Danio rerio Junctophilin (jph2) [A4QNV2]

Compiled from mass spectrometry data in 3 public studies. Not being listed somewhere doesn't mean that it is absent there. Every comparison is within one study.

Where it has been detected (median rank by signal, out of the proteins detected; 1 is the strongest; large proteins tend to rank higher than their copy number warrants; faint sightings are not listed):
- embryo | #330 of 1500 (1 study)
- larval trunk | #1600 of 5700 (1 study)
- atrium | #1700 of 5300 (1 study)
- ventricle | #1700 of 5000 (1 study)